Protein content of untreated Phocaeicola vulgatus grown in mGAM (rows 1–229 of 1835)

The type strain of Phocaeicola vulgatus (formerly Bacteroides vulgatus), an abundant gut anaerobe, was grown in mGAM medium to mid-exponential phase under anaerobic conditions. These untreated cultures served as controls in a drug-exposure experiment, and whole-cell lysates were analysed.

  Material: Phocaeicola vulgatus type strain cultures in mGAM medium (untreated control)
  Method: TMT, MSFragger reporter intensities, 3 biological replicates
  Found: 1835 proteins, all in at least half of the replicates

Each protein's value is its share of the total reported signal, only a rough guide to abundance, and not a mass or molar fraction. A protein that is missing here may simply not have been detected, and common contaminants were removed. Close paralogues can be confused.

  BVU_3585 – Glyceraldehyde-3-phosphate dehydrogenase [A6L684] [36000 ppm]
  pckA – Phosphoenolpyruvate carboxykinase (ATP) [A6KZ07] [26000 ppm]
  fusA – Elongation factor G [A6KYJ7] [16000 ppm]
  tuf – Elongation factor Tu [A6KYK9] [12000 ppm]
  BVU_0879 – Putative plasminogen binding protein [A6KYR0] [12000 ppm]
  rpoC – DNA-directed RNA polymerase subunit beta' [A6KYK2] [9500 ppm]
  BVU_1286 – Putative cell surface protein [A6KZW2] [9400 ppm]
  rpsG – Small ribosomal subunit protein uS7 [A6KYJ8] [9400 ppm]
  mdh – Malate dehydrogenase [A6KX14] [8900 ppm]
  rplE – Large ribosomal subunit protein uL5 [A6KYI3] [8600 ppm]
  BVU_1240 – Fumarate reductase flavoprotein subunit [A6KZR6] [8500 ppm]
  BVU_2584 – 30S ribosomal protein S1 [A6L3H5] [8400 ppm]
  rpsD – Small ribosomal subunit protein uS4 [A6KYH1] [8300 ppm]
  tsf – Elongation factor Ts [A6L0V2] [7400 ppm]
  BVU_3787 – Pyruvate-flavodoxin oxidoreductase [A6L6T4] [7200 ppm]
  rplN – Large ribosomal subunit protein uL14 [A6KYI5] [7000 ppm]
  BVU_4065 – Major outer membrane protein OmpA [A6L7K3] [6900 ppm]
  rpsQ – 30S ribosomal protein S17 [A6KYI6] [6700 ppm]
  BVU_1671 – Fructose-bisphosphate aldolase [A6L0Y8] [6600 ppm]
  BVU_2514 – GGGtGRT protein [A6L3A7] [6500 ppm]
  rpoB – DNA-directed RNA polymerase subunit beta [A6KYK3] [6500 ppm]
  rplC – Large ribosomal subunit protein uL3 [A6KYJ5] [6100 ppm]
  BVU_1381 – Glycoside hydrolase family 97, candidate alpha-glucosidase [A6L056] [6100 ppm]
  rplQ – Large ribosomal subunit protein bL17 [A6KYG9] [5900 ppm]
  pnp – Polyribonucleotide nucleotidyltransferase [A6L0A5] [5600 ppm]
  rpsB – Small ribosomal subunit protein uS2 [A6L0V1] [5500 ppm]
  pgk – Phosphoglycerate kinase [A6L2F3] [5300 ppm]
  rplV – Large ribosomal subunit protein uL22 [A6KYJ0] [5200 ppm]
  rplA – Large ribosomal subunit protein uL1 [A6KYK6] [5100 ppm]
  rplB – Large ribosomal subunit protein uL2 [A6KYJ2] [5000 ppm]
  rpsE – Small ribosomal subunit protein uS5 [A6KYH8] [4900 ppm]
  rpsL – Small ribosomal subunit protein uS12 [A6KYJ9] [4800 ppm]
  BVU_1241 – Fumarate reductase iron-sulfur cluster protein subunit [A6KZR7] [4700 ppm]
  BVU_3297 – Putative tetratricopeptide repeat family protein [A6L5G2] [4600 ppm]
  groEL – Chaperonin GroEL [A6KXA0] [4600 ppm]
  tpiA – Triosephosphate isomerase [A6KXL2] [4500 ppm]
  rpsJ – Small ribosomal subunit protein uS10 [A6KYJ6] [4400 ppm]
  guaB – Inosine-5'-monophosphate dehydrogenase [A6KXH9] [4400 ppm]
  BVU_1380 – Outer membrane protein, probably involved in nutrient binding [A6L055] [4400 ppm]
  BVU_4102 – DNA-binding protein HU [A6L7P0] [4400 ppm]
  BVU_0191 – ROK family transcriptional repressor, with glucokinase domain [A6KWV5] [4400 ppm]
  BVU_3559 – Glycosyltransferase family 35, candidate alpha-glucan phosphorylase [A6L663] [4300 ppm]
  BVU_2325 – Galactokinase [A6L2S0] [4300 ppm]
  rplY – Large ribosomal subunit protein bL25 [A6L6X0] [4300 ppm]
  rplR – Large ribosomal subunit protein uL18 [A6KYH9] [4300 ppm]
  BVU_0563 – Putative outer membrane protein, probably involved in nutrient binding [A6KXV7] [4300 ppm]
  BVU_0571 – Putative outer membrane protein, probably involved in nutrient binding [A6KXW5] [4200 ppm]
  BVU_0410 – carbamoyl-phosphate synthase (glutamine-hydrolyzing) [A6KXG1] [4200 ppm]
  rpsI – Small ribosomal subunit protein uS9 [A6L0V0] [4100 ppm]
  rpsS – Small ribosomal subunit protein uS19 [A6KYJ1] [4000 ppm]
  rplO – Large ribosomal subunit protein uL15 [A6KYH6] [3900 ppm]
  BVU_2560 – Peptidyl-prolyl cis-trans isomerase [A6L3F3] [3800 ppm]
  BVU_1859 – Fumarate hydratase class I [A6L1H0] [3800 ppm]
  nqrA – Na(+)-translocating NADH-quinone reductase subunit A [A6L599] [3800 ppm]
  rplT – Large ribosomal subunit protein bL20 [A6L7J5] [3700 ppm]
  rpoA – DNA-directed RNA polymerase subunit alpha [A6KYH0] [3700 ppm]
  rplF – Large ribosomal subunit protein uL6 [A6KYI0] [3600 ppm]
  rplP – Large ribosomal subunit protein uL16 [A6KYI8] [3600 ppm]
  BVU_0445 – FKBP-type peptidyl-prolyl cis-transisomerase [A6KXJ6] [3600 ppm]
  rplI – Large ribosomal subunit protein bL9 [A6KWD5] [3600 ppm]
  rplL – Large ribosomal subunit protein bL12 [A6KYK4] [3600 ppm]
  rplD – Large ribosomal subunit protein uL4 [A6KYJ4] [3500 ppm]
  purL – Phosphoribosylformylglycinamidine synthase [A6KWJ4] [3500 ppm]
  rpmB – Large ribosomal subunit protein bL28 [A6L5E4] [3500 ppm]
  rplU – Large ribosomal subunit protein bL21 [A6L6D1] [3400 ppm]
  BVU_4064 – DUF3869 domain-containing protein [A6L7K2] [3300 ppm]
  BVU_3166 – 8-amino-7-oxononanoate synthase [A6L534] [3300 ppm]
  BVU_2491 – Propionyl-CoA carboxylase beta chain [A6L384] [3200 ppm]
  BVU_2515 – NifU homolog involved in Fe-S cluster formation [A6L3A8] [3200 ppm]
  BVU_2056 – Putative outer membrane protein, probably involved in nutrient binding [A6L207] [3100 ppm]
  BVU_2014 – Transcriptional regulator [A6L1W7] [3100 ppm]
  BVU_3997 – carbamoyl-phosphate synthase (glutamine-hydrolyzing) [A6L7D6] [3100 ppm]
  BVU_4138 – Glycoside hydrolase family 20, candidate beta-N-acetylhexosaminidase [A6L7S6] [3100 ppm]
  BVU_2318 – Transketolase [A6L2R3] [3100 ppm]
  infB – Translation initiation factor IF-2 [A6L030] [3100 ppm]
  rpsH – Small ribosomal subunit protein uS8 [A6KYI1] [3000 ppm]
  rplM – 50S ribosomal protein L13 [A6L0U9] [2900 ppm]
  rplW – 50S ribosomal protein L23 [A6KYJ3] [2900 ppm]
  rplK – Large ribosomal subunit protein uL11 [A6KYK7] [2900 ppm]
  purC – Phosphoribosylaminoimidazole-succinocarboxamide synthase [A6L3D6] [2800 ppm]
  rpsM – Small ribosomal subunit protein uS13 [A6KYH3] [2800 ppm]
  secA – Protein translocase subunit SecA [A6L3G1] [2800 ppm]
  BVU_2563 – Tetratricopeptide repeat protein [A6L3F6] [2800 ppm]
  BVU_2692 – Putative outer membrane protein, probably involved in nutrient binding [A6L3T0] [2800 ppm]
  rpsK – Small ribosomal subunit protein uS11 [A6KYH2] [2800 ppm]
  kbl – 2-amino-3-ketobutyrate coenzyme A ligase [A6KZ11] [2800 ppm]
  rpsC – Small ribosomal subunit protein uS3 [A6KYI9] [2700 ppm]
  purA – Adenylosuccinate synthetase [A6L1X1] [2700 ppm]
  BVU_1986 – Enoyl-[acyl-carrier-protein] reductase [A6L1U4] [2600 ppm]
  asnS – Asparagine--tRNA ligase [A6L0U5] [2600 ppm]
  BVU_1942 – Putative biopolymer transport protein [A6L1Q0] [2600 ppm]
  rpsR – Small ribosomal subunit protein bS18 [A6KWD6] [2600 ppm]
  BVU_1278 – DUF4988 domain-containing protein [A6KZV4] [2600 ppm]
  dnaK – Chaperone protein DnaK [A6L2X7] [2500 ppm]
  ffh – Signal recognition particle protein [A6L2G1] [2500 ppm]
  BVU_3804 – Putative phosphoglucomutase [A6L6V1] [2500 ppm]
  nqrF – Na(+)-translocating NADH-quinone reductase subunit F [A6L5A4] [2500 ppm]
  proS – Proline--tRNA ligase [A6L5I2] [2400 ppm]
  rpsP – Small ribosomal subunit protein bS16 [A6L3Y9] [2400 ppm]
  lpxC – Multifunctional fusion protein [A6KWL4] [2400 ppm]
  gpmI – 2,3-bisphosphoglycerate-independent phosphoglycerate mutase [A6L050] [2400 ppm]
  BVU_0876 – Pyruvate kinase [A6KYQ7] [2400 ppm]
  BVU_3102 – Propionyl-CoA carboxylase beta chain [A6L4X2] [2400 ppm]
  BVU_3883 – UDP-glucose 4-epimerase [A6L722] [2400 ppm]
  BVU_0568 – Putative outer membrane protein, probably involved in nutrient binding [A6KXW2] [2400 ppm]
  BVU_1426 – Peptidyl-prolyl cis-trans isomerase [A6L0A0] [2400 ppm]
  secF – Multifunctional fusion protein [A6KZ20] [2400 ppm]
  BVU_1465 – Propionyl-CoA carboxylase beta chain [A6L0D8] [2400 ppm]
  efp – Elongation factor P [A6KXS5] [2400 ppm]
  BVU_0523 – phosphate acetyltransferase [A6KXR9] [2300 ppm]
  rplS – Large ribosomal subunit protein bL19 [A6KWR2] [2300 ppm]
  thrS – Threonine--tRNA ligase [A6L7J7] [2300 ppm]
  rpmH – Large ribosomal subunit protein bL34 [A6KXS6] [2300 ppm]
  BVU_2033 – Putative endothelin-converting enzyme [A6L1Y4] [2300 ppm]
  BVU_2749 – OmpA-related protein [A6L3Y5] [2200 ppm]
  rpsF – Small ribosomal subunit protein bS6 [A6KWD7] [2200 ppm]
  BVU_1347 – DUF4988 domain-containing protein [A6L022] [2200 ppm]
  BVU_1050 – 3-oxoacyl-[acyl-carrier-protein] synthase 2 [A6KZ77] [2200 ppm]
  pfp – Pyrophosphate--fructose 6-phosphate 1-phosphotransferase [A6L2N1] [2200 ppm]
  lysS – Lysine--tRNA ligase [A6L7P5] [2200 ppm]
  BVU_0870 – Putative outer membrane protein OmpH [A6KYQ1] [2200 ppm]
  BVU_3551 – ribose-phosphate diphosphokinase [A6L655] [2200 ppm]
  atpA – ATP synthase subunit alpha [A6L4M4] [2200 ppm]
  BVU_3579 – Glutamine synthetase [A6L678] [2200 ppm]
  BVU_3588 – GMP synthase (glutamine-hydrolyzing) [A6L687] [2100 ppm]
  rpmE2 – Large ribosomal subunit protein bL31B [A6L0Y7] [2100 ppm]
  alaS – Alanine--tRNA ligase [A6L1L8] [2100 ppm]
  rplX – Large ribosomal subunit protein uL24 [A6KYI4] [2000 ppm]
  BVU_3557 – Thiol:disulfide interchange protein [A6L661] [2000 ppm]
  ackA – Acetate kinase [A6KXS0] [2000 ppm]
  BVU_1627 – Pseudouridine synthase [A6L0U4] [1900 ppm]
  ileS – Isoleucine--tRNA ligase [A6L4T2] [1900 ppm]
  BVU_0373 – Nucleotidyltransferase [A6KXC8] [1900 ppm]
  BVU_0572 – SusD/RagB family nutrient-binding outer membrane lipoprotein [A6KXW6] [1900 ppm]
  BVU_2880 – Formate acetyltransferase [A6L4A8] [1900 ppm]
  BVU_1384 – DUF4988 domain-containing protein [A6L059] [1900 ppm]
  purH – Bifunctional purine biosynthesis protein PurH [A6L1D3] [1900 ppm]
  BVU_0003 – Vitamin B12-dependent ribonucleotide reductase [A6KWC7] [1900 ppm]
  thiC – Phosphomethylpyrimidine synthase [A6L647] [1800 ppm]
  BVU_1665 – Fructokinase [A6L0Y2] [1800 ppm]
  BVU_3107 – Heme-binding protein FetB, putative cobalt chelatase [A6L4X7] [1800 ppm]
  BVU_2331 – ABC transporter ATP-binding protein [A6L2S6] [1700 ppm]
  dpp7 – Dipeptidyl-peptidase 7 [A6L2J8] [1700 ppm]
  BVU_4121 – Putative glucosamine-6-phosphate deaminase [A6L7Q9] [1700 ppm]
  glyA – Serine hydroxymethyltransferase [A6L5K3] [1700 ppm]
  fabH – Beta-ketoacyl-[acyl-carrier-protein] synthase III [A6KXK3] [1700 ppm]
  BVU_0015 – Two-component system response regulator [A6KWD9] [1700 ppm]
  BVU_0384 – 3-oxoacyl-[acyl-carrier-protein] reductase [A6KXD9] [1700 ppm]
  aspS – Aspartate--tRNA ligase [A6L585] [1700 ppm]
  adk – Adenylate kinase [A6L0Z9] [1700 ppm]
  BVU_3300 – Chaperone protein [A6L5G5] [1700 ppm]
  BVU_0815 – 50S ribosomal protein L10 [A6KYK5] [1600 ppm]
  BVU_2608 – Myo-inositol-1-phosphate synthase [A6L3J9] [1600 ppm]
  gmd – GDP-mannose 4,6-dehydratase [A6L785] [1600 ppm]
  BVU_1187 – Possible uroporphyrinogen-III synthase [A6KZL4] [1600 ppm]
  BVU_2041 – Glycosyl hydrolase family 109 protein 5 [A6L1Z2] [1600 ppm]
  BVU_3358 – Pyruvate, phosphate dikinase [A6L5M0] [1600 ppm]
  rpmA – Large ribosomal subunit protein bL27 [A6L6D2] [1600 ppm]
  rnfC – Ion-translocating oxidoreductase complex subunit C [A6L728] [1600 ppm]
  gyrA – DNA gyrase subunit A [A6L5G3] [1600 ppm]
  tyrS – Tyrosine--tRNA ligase [A6KZL8] [1500 ppm]
  rpmD – Large ribosomal subunit protein uL30 [A6KYH7] [1500 ppm]
  BVU_0408 – tryptophan--tRNA ligase [A6KXF9] [1500 ppm]
  glyQS – Glycine--tRNA ligase [A6KWX1] [1500 ppm]
  BVU_0245 – NADP-dependent malate dehydrogenase [A6KX03] [1500 ppm]
  ettA – Energy-dependent translational throttle protein EttA [A6L3Y4] [1500 ppm]
  rho – Transcription termination factor Rho [A6L4F8] [1500 ppm]
  BVU_4134 – Glycoside hydrolase family 2, candidate beta-galactosidase [A6L7S2] [1500 ppm]
  pheT – Phenylalanine--tRNA ligase beta subunit [A6L5X8] [1500 ppm]
  pgi – Glucose-6-phosphate isomerase [A6L7P7] [1500 ppm]
  BVU_1379 – Putative outer membrane protein, probably involved in nutrient binding [A6L054] [1500 ppm]
  guaA – GMP synthase [glutamine-hydrolyzing] [A6L686] [1400 ppm]
  BVU_1659 – Meso-diaminopimelate D-dehydrogenase [A6L0X6] [1400 ppm]
  BVU_0328 – Acyl-CoA dehydrogenase [A6KX84] [1400 ppm]
  BVU_2305 – Conserved hypothetical exported protein [A6L2Q0] [1400 ppm]
  BVU_1382 – Glycoside hydrolase family 13, candidate alpha-glycosidase [A6L057] [1400 ppm]
  valS – Valine--tRNA ligase [A6L3G7] [1400 ppm]
  BVU_3629 – Putative zinc protease [A6L6C6] [1400 ppm]
  rpsU – Small ribosomal subunit protein bS21 [A6KYL2] [1400 ppm]
  BVU_0561 – Putative outer membrane protein, probably involved in nutrient binding [A6KXV5] [1400 ppm]
  BVU_0046 – Phosphoglucomutase/phosphomannomutase [A6KWH0] [1400 ppm]
  BVU_3092 – Putative TonB-dependent outer membrane protein [A6L4W2] [1400 ppm]
  BVU_1663 – Glycoside hydrolase family 32, candidate levanase [A6L0Y0] [1400 ppm]
  gyrB – DNA gyrase subunit B [A6L063] [1400 ppm]
  BVU_1378 – SusE outer membrane protein domain-containing protein [A6L053] [1400 ppm]
  BVU_0249 – DUF4925 domain-containing protein [A6KX07] [1400 ppm]
  BVU_0246 – Glutamate dehydrogenase [A6KX04] [1400 ppm]
  hisS – Histidine--tRNA ligase [A6KXA6] [1300 ppm]
  BVU_3104 – Biotin carboxylase [A6L4X4] [1300 ppm]
  BVU_2549 – Thiol-disulfide isomerase and thioredoxin [A6L3E2] [1300 ppm]
  BVU_0997 – beta-galactosidase [A6KZ26] [1300 ppm]
  BVU_1654 – Anaerobic ribonucleoside-triphosphate reductase [A6L0X1] [1300 ppm]
  BVU_0024 – Lipoprotein [A6KWE8] [1300 ppm]
  BVU_3285 – Magnesium chelatase, subunit I [A6L5F0] [1300 ppm]
  BVU_3315 – C4-type zinc ribbon domain-containing protein [A6L5H7] [1300 ppm]
  BVU_3710 – Putative outer membrane protein, probably involved in nutrient binding [A6L6K7] [1300 ppm]
  nagB – Glucosamine-6-phosphate deaminase [A6L7Q8] [1300 ppm]
  BVU_0959 – Putative outer membrane protein, probably involved in nutrient binding [A6KYZ0] [1200 ppm]
  BVU_3291 – Protein BatD [A6L5F6] [1200 ppm]
  BVU_0298 – dTDP-glucose 4,6-dehydratase [A6KX54] [1200 ppm]
  BVU_1463 – Biotin carboxylase [A6L0D6] [1200 ppm]
  asd – Aspartate-semialdehyde dehydrogenase [A6KWW9] [1200 ppm]
  BVU_1938 – Protein TonB [A6L1P7] [1200 ppm]
  BVU_0092 – phosphoribosylformylglycinamidine cyclo-ligase [A6KWK8] [1200 ppm]
  rpmG – Large ribosomal subunit protein bL33 [A6L5E5] [1200 ppm]
  BVU_1923 – DUF349 domain-containing protein [A6L1N2] [1200 ppm]
  BVU_0144 – Aminotransferase [A6KWQ8] [1200 ppm]
  bipA – 50S ribosomal subunit assembly factor BipA [A6KZ05] [1200 ppm]
  BVU_4067 – SPOR domain-containing protein [A6L7K5] [1200 ppm]
  BVU_2712 – Histone H1 [A6L3U9] [1200 ppm]
  BVU_0462 – Malate dehydrogenase [A6KXK8] [1200 ppm]
  BVU_1991 – Dipeptidyl peptidase IV [A6L1U9] [1200 ppm]
  BVU_4117 – Probable N-acetylneuraminate lyase [A6L7Q5] [1100 ppm]
  BVU_0309 – methylmalonyl-CoA mutase [A6KX65] [1100 ppm]
  BVU_2895 – DUF3127 domain-containing protein [A6L4C0] [1100 ppm]
  pyrG – CTP synthase [A6L5L5] [1100 ppm]
  BVU_0244 – AcrA/AcrE family multidrug resistance protein [A6KX02] [1100 ppm]
  BVU_0592 – argininosuccinate synthase [A6KXY6] [1100 ppm]
  BVU_0979 – 2-oxoglutarate synthase subunit korA [A6KZ10] [1100 ppm]
  nusA – Transcription termination/antitermination protein NusA [A6L029] [1100 ppm]
  nqrC – Na(+)-translocating NADH-quinone reductase subunit C [A6L5A1] [1100 ppm]
  BVU_0310 – Methylmalonyl-CoA mutase large subunit [A6KX66] [1100 ppm]
  rny – Ribonuclease Y [A6L227] [1100 ppm]
  BVU_0442 – DNA helicase [A6KXJ3] [1100 ppm]
  purD – Phosphoribosylamine--glycine ligase [A6KZC2] [1100 ppm]
  BVU_3154 – UDP-glucose 6-dehydrogenase [A6L522] [1100 ppm]
  BVU_1847 – Putative outer membrane protein, probably involved in nutrient binding [A6L1F8] [1100 ppm]
  BVU_2244 – ornithine aminotransferase [A6L2J0] [1100 ppm]
  tpx – Thiol peroxidase [A6L783] [1100 ppm]

Glycolytic and fermentative enzymes lead the list, including glyceraldehyde-3-phosphate dehydrogenase, phosphoenolpyruvate carboxykinase and fumarate reductase, alongside translation factors and ribosomal proteins. This fits an anaerobe that uses fumarate as an electron acceptor. Several outer-membrane nutrient-binding proteins and glycoside hydrolases also rank high, reflecting the polysaccharide-utilization machinery typical of Bacteroidales.